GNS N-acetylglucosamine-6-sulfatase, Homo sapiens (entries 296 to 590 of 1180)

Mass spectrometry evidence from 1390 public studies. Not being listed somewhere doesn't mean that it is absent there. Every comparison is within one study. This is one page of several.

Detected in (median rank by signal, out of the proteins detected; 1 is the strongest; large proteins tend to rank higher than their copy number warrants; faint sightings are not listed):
* H4 cells	#1200 of 5100 (1 study)
* HFFF-TERT fibroblasts (Homo sapiens with Human betaherpesvirus 5)	#1400 of 7000 (2 studies, 840 to 1900)
* pancreatic tumor	#1500 of 8200 (2 studies, 1200 to 1800)
* melanoma tumor	#870 of 2700 (1 study)
* pluripotent stem cells	#1300 of 5600 (1 study)
* SaOS-2 cells	#1200 of 5400 (2 studies, 720 to 1700)
* H1944 cells	#860 of 2700 (1 study)
* myoblasts	#870 of 2700 (2 studies, 810 to 930)
* double-positive cells	#1300 of 5800 (1 study)
* hepatic progenitor cells	#980 of 3400 (1 study)
* SU.86.86 cells	#1500 of 7900 (1 study)
* TEX cells	#1400 of 6800 (1 study)
* 293T cells (Homo sapiens with Severe acute respiratory syndrome coronavirus 2)	#1500 of 7600 (1 study)
* kidney organoids	#1100 of 3800 (2 studies, 610 to 1500)
* air-liquid interface bronchial epithelial cultures (Homo sapiens with Rhinovirus C)	#750 of 1900 (1 study)
* PEO1 cells	#1400 of 6300 (1 study)
* LNCaP AI cells	#1400 of 6700 (1 study)
* prostate cancer cells	#1200 of 4500 (4 studies, 800 to 1300)
* neurons	#1300 of 5800 (1 study)
* prostate	#870 of 2500 (3 studies, 740 to 1700)
* keratinocytes	#1100 of 4000 (5 studies, 580 to 1700)
* iPSC-derived neurons	#1400 of 6800 (6 studies, 620 to 2600)
* NCI-H23 cells	#1300 of 5400 (2 studies, 1200 to 1400)
* IMR-32 cells	#980 of 3200 (1 study)
* enteroids	#1400 of 6300 (1 study)
* CD34+ hematopoietic stem/progenitor cells	#1500 of 7000 (1 study)
* KYSE-270 cells	#1600 of 8300 (1 study)
* MelJuSo cells	#1400 of 6700 (1 study)
* OKF6/TERT1 cells	#1100 of 4100 (1 study)
* breast	#1400 of 5900 (3 studies, 980 to 2200)
* HFFF2 cells (Homo sapiens with Human betaherpesvirus 5)	#1500 of 6800 (1 study)
* NCI-H292 cells	#800 of 2000 (1 study)
* peripheral blood mononuclear cells	#1400 of 5900 (5 studies, 1100 to 1800)
* SK-N-SH cells	#1000 of 3300 (1 study)
* trophoblast stem cells	#1300 of 5200 (2 studies)
* T cells	#1200 of 4400 (3 studies, 990 to 2200)
* MOLM-13 cells	#1600 of 7600 (2 studies, 1500 to 1700)
* lymph node perfusate	#690 of 1500 (1 study)
* BJ-5ta cells	#1400 of 6400 (1 study)
* MCF-7 cells	#1200 of 4600 (32 studies, middle half 950 to 1600)
* NIH:OVCAR-3 cells	#1300 of 4900 (1 study)
* vertebra	#1400 of 5700 (1 study)
* ovarian carcinoma	#1200 of 4400 (1 study)
* MEL202 R625G-DEG cells	#1600 of 7900 (1 study)
* cerebrospinal fluid	#610 of 1100 (10 studies, middle half 500 to 710)
* MFM223 and MDA-MB-231 cells	#1500 of 6900 (1 study)
* T-REx-293 cells	#1500 of 7100 (2 studies, 1100 to 2000)
* mesenchymal stem cells	#1300 of 4800 (4 studies, 560 to 3200)
* telencephalic organoids	#1400 of 5900 (1 study)
* Calu-3 cells (Homo sapiens with Severe acute respiratory syndrome coronavirus 2)	#1600 of 7400 (4 studies, 1000 to 2200)
* Caki-1 cells	#860 of 2200 (3 studies, 520 to 1100)
* RCC4 cells	#1500 of 6300 (1 study)
* THP-1 cells	#1200 of 4400 (18 studies, middle half 960 to 1600)
* IMR-90 cells	#1600 of 7500 (1 study)
* lymphoma cell lines	#1800 of 9100 (1 study)
* NB1 cells	#1700 of 8300 (2 studies, 1600 to 1700)
* gastric cancer cell lines	#1600 of 7500 (1 study)
* Caco-2 cells (Homo sapiens with Severe acute respiratory syndrome coronavirus 2)	#1300 of 5100 (4 studies, 880 to 1500)
* acute myeloid leukemia cells	#1200 of 4300 (1 study)
* Huh7 cells (Homo sapiens with Zika virus)	#800 of 1800 (1 study)
* SET-2 cells	#1400 of 5900 (1 study)
* breast tumor	#1200 of 3900 (6 studies, 850 to 2300)
* HCC1937 cells	#1200 of 4100 (1 study)
* diffuse intrinsic pontine glioma cells	#970 of 2600 (1 study)
* 451Lu cells	#1200 of 4000 (1 study)
* ovarian clear cell carcinoma cells	#1500 of 6100 (1 study)
* NT2 cells	#1500 of 6100 (2 studies, 1100 to 1900)
* Huh-7 Lunet cells	#990 of 2700 (1 study)
* BE(2)-C cells	#1400 of 5400 (2 studies, 1200 to 1700)
* cytotrophoblast progenitor cells	#1000 of 2900 (1 study)
* OMM2.3 cells	#1100 of 3300 (1 study)
* Huh7 cells (Homo sapiens with SARS coronavirus)	#1500 of 6500 (1 study)
* intestinal epithelial cell monolayers	#1400 of 5500 (1 study)
* fibroblasts (Homo sapiens with human cytomegalovirus)	#1600 of 6600 (1 study)
* colon organoids	#1100 of 3300 (3 studies, 1000 to 1400)
* NCI-H2030 cells	#1500 of 5600 (2 studies, 1100 to 1800)
* OMM2.5 cells	#1100 of 3400 (1 study)
* SK-N-BE(2)-C cells	#1300 of 4700 (1 study)
* A549 cells (Homo sapiens with Influenza A virus)	#1600 of 7100 (4 studies, 1100 to 2900)
* iPSC-derived myoblasts	#1500 of 5700 (1 study)
* pluripotent stem cell-derived neurons	#1200 of 4100 (1 study)
* prostate tumor orthograft (Homo sapiens with Mus musculus)	#1100 of 3000 (1 study)
* placenta	#780 of 1600 (3 studies, 440 to 980)
* AGS cells	#1400 of 5300 (3 studies, 690 to 1900)
* medulloblastoma tumor	#1800 of 8300 (1 study)
* U2OS cells	#1400 of 4800 (20 studies, middle half 1100 to 1600)
* OECM-1 cells	#1600 of 6700 (1 study)
* A549 cells (Homo sapiens with Human adenovirus C serotype 5)	#1500 of 5600 (1 study)
* intestinal organoid monolayers (Homo sapiens with microbial community)	#1600 of 6300 (1 study)
* GAMG cells	#1600 of 7000 (2 studies, 1000 to 2200)
* dermal interstitial fluid	#700 of 1300 (1 study)
* A549-hACE2 cells	#1600 of 6700 (1 study)
* sperm	#1000 of 2600 (5 studies, 750 to 2000)
* HGEK-16 gingival keratinocytes	#1100 of 3100 (1 study)
* Huh1 cells	#1500 of 5900 (2 studies, 1400 to 1600)
* SiHa cells (Homo sapiens with Human papillomavirus type 16)	#1200 of 3900 (1 study)
* pleura	#1500 of 5500 (1 study)
* thoracic aorta	#1600 of 6800 (1 study)
* Caco-2 cells	#1400 of 4900 (6 studies, 190 to 2000)
* 293T cells	#1500 of 5400 (2 studies, 1400 to 1500)
* A549 cells	#1600 of 6300 (28 studies, middle half 1100 to 1900)
* medulloblastoma	#1800 of 7700 (2 studies, 1700 to 1800)
* OVCAR-3 cells	#1700 of 7300 (3 studies, 1400 to 2200)
* Hep3B2.1-7 cells	#1600 of 6600 (1 study)
* HK-2 cells (Homo sapiens with Severe acute respiratory syndrome coronavirus 2)	#1300 of 4300 (1 study)
* UT-7 cells	#1500 of 5900 (1 study)
* H460 cells	#1400 of 4800 (2 studies, 980 to 1800)
* HUVEC-CS cells	#1600 of 5900 (1 study)
* Hs 578T cells	#1500 of 5600 (2 studies, 1200 to 1900)
* BT-20 cells	#1600 of 6000 (2 studies, 1500 to 1700)
* bone marrow mesenchymal progenitor cells	#1200 of 3500 (1 study)
* U1 cells (Homo sapiens with Human immunodeficiency virus 1)	#1600 of 6400 (1 study)
* ML-2 cells	#1600 of 5800 (1 study)
* GSC456 glioblastoma stem cells	#1700 of 7000 (1 study)
* paraganglioma	#1200 of 3500 (1 study)
* RD cells (Homo sapiens with Enterovirus A71)	#1000 of 2600 (1 study)
* SH-SY5Y cells	#1700 of 7100 (15 studies, middle half 1200 to 2000)
* SNU-475 cells	#660 of 1000 (1 study)
* LUHMES cells	#1400 of 4700 (2 studies, 730 to 2100)
* cervical squamous cell carcinoma cells	#1700 of 6300 (1 study)
* urothelial tumor cells	#1300 of 3700 (1 study)
* SCaBER cells	#1500 of 5400 (1 study)
* mobilized peripheral blood CD34+ cells	#1900 of 8300 (1 study)
* HAP1 cells	#1800 of 7100 (11 studies, middle half 1600 to 2000)
* HFFF-TERT fibroblasts	#1700 of 6900 (2 studies, 1600 to 1900)
* SW1463 cells	#1900 of 8600 (1 study)
* LPS141 cells	#1700 of 6600 (1 study)
* skull	#1500 of 5100 (1 study)
* OV231 cells	#1800 of 7200 (1 study)
* COR-L24 cells	#2000 of 8500 (1 study)
* HepG2 cells	#1600 of 6000 (20 studies, middle half 1300 to 2000)
* blastocyst	#1600 of 5800 (1 study)
* stratum corneum	#1300 of 3500 (1 study)
* tumor pericytes	#1600 of 5600 (1 study)
* iPSC-derived neuronal cells	#1900 of 7600 (1 study)
* bile duct	#1500 of 4600 (1 study)
* MV4-11 cells	#1800 of 6700 (5 studies, 1100 to 2000)
* A431 cells	#1900 of 7900 (3 studies, 760 to 2000)
* MDA-MB-435 cells	#970 of 2000 (1 study)
* articular chondrocytes	#1400 of 4000 (2 studies, 360 to 2400)
* HGEK-16 gingival keratinocytes (Homo sapiens with Aggregatibacter aphrophilus)	#1200 of 3300 (1 study)
* SKOV3-IP1 cells	#1700 of 6300 (1 study)
* peripheral blood leukocytes	#1400 of 4100 (1 study)
* spleen	#1200 of 3200 (1 study)
* bladder cancer cell lines	#1500 of 4900 (1 study)
* T-ALL cells	#1900 of 7500 (1 study)
* pancreatic islets	#1500 of 4700 (3 studies, 1100 to 2100)
* A549-hACE2 cells (Homo sapiens with Severe acute respiratory syndrome coronavirus 2)	#1800 of 6700 (1 study)
* OVSAHO cells	#1500 of 5000 (1 study)
* U937 cells	#1600 of 5400 (6 studies, 670 to 2200)
* SeAx cells	#1300 of 3500 (1 study)
* KMS-34 cells	#1500 of 4700 (1 study)
* CD8+ CAR-T cells	#1800 of 6400 (1 study)
* bronchoalveolar lavage fluid	#980 of 2000 (3 studies, 470 to 1100)
* exocrine pancreas	#1700 of 5800 (2 studies, 1400 to 2000)
* bronchial epithelial cells (Homo sapiens with Severe acute respiratory syndrome-related coronavirus)	#1600 of 5400 (1 study)
* HGEK-16 gingival keratinocytes (Homo sapiens with Aggregatibacter aphrophilus with Aggregatibacter actinomycetemcomitans)	#1300 of 3300 (1 study)
* HL-60 cells	#1700 of 5500 (4 studies, 1100 to 2400)
* OCI-AML2 cells	#1600 of 5200 (2 studies, 1500 to 1700)
* QH cells	#1300 of 3500 (1 study)
* SQ20B cells	#1300 of 3200 (1 study)
* SNU-C5 cells (Homo sapiens with Escherichia coli)	#2100 of 9100 (1 study)
* drain fluid	#860 of 1500 (1 study)
* LS174T cells	#1500 of 4700 (2 studies, 910 to 2200)
* MDA-MB-231 cells	#1500 of 4500 (37 studies, middle half 1100 to 1800)
* renal proximal tubular epithelial cells	#2000 of 7500 (1 study)
* A375 cells	#1800 of 6100 (11 studies, middle half 1600 to 2500)
* HSC-6 cells	#1300 of 3200 (1 study)
* RPTEC/TERT1 cells	#1300 of 3300 (2 studies)
* Mast97 cells	#2100 of 8700 (1 study)
* H1792 cells	#1200 of 2900 (1 study)
* tubulointerstitium	#810 of 1300 (1 study)
* Caki-2 cells	#1300 of 3300 (1 study)
* T24 cells	#1200 of 3000 (3 studies, 940 to 1600)
* endometrium	#1400 of 4000 (1 study)
* ES-2 cells	#1600 of 4800 (1 study)
* patient-derived tumoroids	#1900 of 6600 (1 study)
* metastatic pancreatic ductal adenocarcinoma tumor	#1900 of 7000 (1 study)
* iPSC-derived neural stem cells (Homo sapiens with Dengue virus)	#890 of 1500 (1 study)
* pancreatic stroma	#1000 of 2000 (1 study)
* A-498 cells	#1700 of 5300 (2 studies, 1500 to 1900)
* MAST109 cells	#2200 of 8700 (1 study)
* lung	#1500 of 4000 (8 studies, middle half 1000 to 1900)
* SK-BR-3 cells	#1700 of 5700 (2 studies, 1000 to 2400)
* HFFF-TERT fibroblasts (Homo sapiens with Vaccinia virus)	#1900 of 6900 (2 studies, 1600 to 2200)
* uterine fluid	#1100 of 2400 (1 study)
* HGEK-16 gingival keratinocytes (Homo sapiens with Aggregatibacter actinomycetemcomitans)	#1300 of 3300 (1 study)
* HEK293 cells	#1800 of 6000 (46 studies, middle half 1300 to 2400)
* medulla oblongata	#1300 of 2900 (1 study)
* hematopoietic stem cells	#1400 of 3500 (1 study)
* RERF-LC-KJ cells	#1300 of 3300 (1 study)
* SK-N-BE(2) cells	#1900 of 6600 (2 studies, 1700 to 2100)
* cultured cancer cells	#2200 of 8300 (1 study)
* CD4+CCR6+ T cells	#1700 of 5000 (1 study)
* iPSC-derived cardiac cells	#2000 of 6800 (1 study)
* KM12SM cells	#1900 of 6700 (1 study)
* liver metastasis	#2000 of 7000 (1 study)
* bronchial epithelial cells (Homo sapiens with Severe acute respiratory syndrome coronavirus 2)	#1700 of 5400 (1 study)
* pancreas	#1700 of 5400 (4 studies, 870 to 3000)
* C-28/I2 cells	#1500 of 3800 (1 study)
* prostate tumor xenograft	#920 of 1500 (1 study)
* UM-UC-3 cells	#1700 of 5200 (1 study)
* urothelial tumoroids	#1500 of 3800 (1 study)
* iPSC-derived neural stem cells (Homo sapiens with Zika virus)	#920 of 1500 (1 study)
* renal proximal tubular epithelial cells (Homo sapiens with BK polyomavirus)	#2100 of 7500 (1 study)
* SK-MEL-147 cells	#2100 of 8000 (1 study)
* visceral adipose tissue	#950 of 1600 (1 study)
* stem cell-derived cerebral organoids	#1800 of 5600 (1 study)
* LS180 cells	#2500 of 11000 (1 study)
* U251 cells	#1800 of 5400 (3 studies, 980 to 2200)
* HepAD38 cells	#1600 of 4400 (1 study)
* amniotic fluid cells	#1000 of 1800 (3 studies, 950 to 1000)
* NT2-D1 cells	#1700 of 4800 (1 study)
* MIA PaCa-2 cells	#1700 of 5200 (11 studies, middle half 1300 to 2400)
* Expi293F cells	#1400 of 3400 (1 study)
* occipital cortex	#1500 of 3800 (1 study)
* HFF cells infected with parasites (Toxoplasma gondii with Homo sapiens)	#1600 of 4000 (1 study)
* BLM cells	#2200 of 7700 (1 study)
* 786-O cells	#1100 of 1900 (2 studies, 760 to 1400)
* exocrine pancreas parenchyma	#1200 of 2500 (1 study)
* MDA-MB-231-LM2 cells	#1800 of 5600 (1 study)
* H1688 cells	#1100 of 2200 (1 study)
* AMO-1 cells	#1800 of 5300 (1 study)
* epithelial cells	#1300 of 2900 (1 study)
* A375R cells	#1900 of 5600 (1 study)
* HEK293T cells	#1800 of 5400 (43 studies, middle half 1500 to 2200)
* SW48 cells	#1400 of 3400 (1 study)
* SK-N-SH cells (Homo sapiens with Japanese encephalitis virus)	#1400 of 3200 (1 study)
* THP-1 macrophages (Homo sapiens with Vaccinia virus)	#2100 of 7200 (1 study)
* MD55A3 cells	#2200 of 7700 (1 study)
* gingival crevicular fluid (Homo sapiens with microbial community)	#1200 of 2500 (1 study)
* sonicate fluid	#1300 of 2700 (1 study)
* SNU-C5 cells	#2200 of 8000 (1 study)
* 1BR3-hTERT cells	#2200 of 7400 (1 study)
* HepaRG cells	#1200 of 2200 (3 studies, 1100 to 1600)
* RPMI-8226 cells	#1800 of 4900 (3 studies, 640 to 2200)
* MUTZ-3 cells	#1600 of 4200 (1 study)
* NCM460 cells	#920 of 1300 (1 study)
* bronchial epithelial cells	#1500 of 3700 (3 studies, 1200 to 2600)
* HEL cells	#1900 of 5500 (1 study)
* SW480 cells	#2100 of 6900 (7 studies, 740 to 3400)
* A549 cells (Homo sapiens with Simian adenovirus Y25 with Severe acute respiratory syndrome coronavirus 2)	#2000 of 6400 (1 study)
* N/TERT keratinocytes	#1700 of 4700 (1 study)
* H1299 cells	#2200 of 7300 (3 studies, 1200 to 3500)
* Huh7 cells (Homo sapiens with MERS coronavirus)	#2100 of 6900 (1 study)
* iPSC-derived neural stem cells	#990 of 1500 (1 study)
* HT-29 cells	#2200 of 7500 (5 studies, 1200 to 4500)
* A549 cells (Homo sapiens with Severe acute respiratory syndrome coronavirus 2)	#1700 of 4500 (3 studies, 1200 to 3100)
* BPH1 cells	#1000 of 1600 (1 study)
* 1321N1 cells	#2700 of 11000 (1 study)
* SK-N-SH cells (Homo sapiens with West Nile virus)	#1500 of 3200 (1 study)
* WPMY-1 cells	#1400 of 3100 (1 study)
* WM-266-4 cells	#1300 of 2500 (1 study)
* EGI-1 cells	#2000 of 5800 (1 study)
* skin	#1500 of 3400 (7 studies, 220 to 3200)
* SiHa cells	#1000 of 1400 (1 study)
* carotid atherosclerotic plaque	#1800 of 4400 (1 study)
* MCF10A cells	#1800 of 4500 (10 studies, middle half 1400 to 2200)
* DLD-1 cells	#1800 of 4600 (7 studies, 1500 to 3100)
* ovarian tumor	#2300 of 7300 (3 studies, 1300 to 2300)
* carotid artery	#1200 of 2200 (1 study)
* embryonic stem cells	#2200 of 7100 (6 studies, 1100 to 4600)
* KM12C cells	#2200 of 6800 (1 study)
* aortic valve	#1700 of 3800 (1 study)
* SUM159PT cells	#2000 of 5600 (5 studies, 1100 to 3200)
* NCI-H1650 cells	#1600 of 3300 (1 study)
* MO3.13 cells	#1300 of 2400 (2 studies, 630 to 2000)
* anus	#1400 of 2600 (1 study)
* left ventricle myocardium	#1400 of 2700 (2 studies, 1100 to 1700)
* intracellular in epithelial cells (Pseudomonas aeruginosa with Homo sapiens)	#1800 of 4200 (1 study)
* PSN1 cells	#2600 of 8900 (1 study)
* pelvis	#2000 of 5400 (1 study)
* mature monocyte-derived dendritic cells (Homo sapiens with human herpesvirus 1)	#1700 of 3800 (1 study)
* KCNR cells	#2600 of 8700 (1 study)
* thyroid gland	#1800 of 4100 (2 studies, 1400 to 2100)
* heart left ventricle	#2300 of 6800 (2 studies, 2200 to 2300)
* Jurkat cells	#2200 of 6500 (13 studies, middle half 1900 to 3000)
* LS1034 cells	#2400 of 7900 (1 study)
* seminal vesicle	#1200 of 1800 (1 study)
* NCI-H1975 cells	#2000 of 5500 (2 studies, 1900 to 2200)
* embryoid bodies	#2400 of 7200 (1 study)
* A673 cells	#2100 of 5900 (2 studies, 1600 to 2700)
* epithelium overlying fibroblastic foci	#1400 of 2500 (1 study)
* right ventricle myocardium	#1400 of 2600 (1 study)
* ileum	#1700 of 3500 (1 study)
* hepatocyte spheroids	#1600 of 3400 (2 studies, 1200 to 2100)
* intestine	#1400 of 2600 (1 study)
* OPM-2 cells	#2500 of 8100 (1 study)
* HBEC3-KT cells	#1900 of 4600 (1 study)
* colorectal adenoma	#2000 of 5200 (2 studies, 1800 to 2300)
* HMy2.C1R cells	#2500 of 7700 (1 study)
* OVCAR-8 cells	#2300 of 6300 (2 studies, 1200 to 3300)
* PL-21 cells	#2200 of 5700 (1 study)
* HPNE cells	#2000 of 4900 (1 study)
* CHME3 cells	#1800 of 3800 (1 study)